Drosophila melanogaster mRpL12 GM03767p

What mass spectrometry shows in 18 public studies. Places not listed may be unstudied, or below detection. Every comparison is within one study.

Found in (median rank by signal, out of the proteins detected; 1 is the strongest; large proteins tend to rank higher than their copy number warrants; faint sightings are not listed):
flight muscle | #210 of 2200 (1 study)
embryo | #320 of 1600 (1 study)
S2 cells | #530 of 1400 (1 study)
S2 cells (Drosophila melanogaster with Cricket paralysis virus) | #570 of 1400 (1 study)
testis | #1200 of 5700 (1 study)
larva | #1200 of 5100 (2 studies, 580 to 1800)
female reproductive tract | #710 of 1700 (1 study)
prepupa | #1500 of 6900 (1 study)
male accessory gland | #920 of 1500 (1 study)
whole body | #1800 of 4900 (2 studies, 620 to 3000)
midgut | #1300 of 2400 (1 study)
S2R+ cells | #2000 of 4200 (1 study)
head | #2200 of 5100 (2 studies, 1000 to 3400)

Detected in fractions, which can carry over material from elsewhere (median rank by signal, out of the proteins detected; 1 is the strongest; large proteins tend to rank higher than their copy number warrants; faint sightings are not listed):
embryo, nucleus | #560 of 3600 (1 study)
Kc167 cells, nucleus | #760 of 3600 (1 study)
L2-4 cells, final pellet | #860 of 3300 (1 study)
L2-4 cells, membranes | #960 of 3900 (1 study)
S2 cells, lipid droplets | #1100 of 4100 (1 study)

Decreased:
POLγ exonuclease-deficient mtDNA mutator vs tamas wild-type control [whole third instar Drosophila melanogaster larvae]: 1.6-fold (n=4)
0 h RPF vs -4 h RPF [midguts of w1118 Drosophila melanogaster animals]: 2.1-fold (n=4)
Fl(2)d knockdown vs lacZ control knockdown [Drosophila S2R+ cells]: 2-fold (n=4)

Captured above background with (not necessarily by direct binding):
formaldehyde crosslinked vs non-crosslinked [oligo-dT polyA+ RNA pull-downs from Drosophila S2 cells]: 12-fold (n=3)

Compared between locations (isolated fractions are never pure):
jump muscle vs flight muscle [Drosophila melanogaster]: 3.2-fold lower (n=2)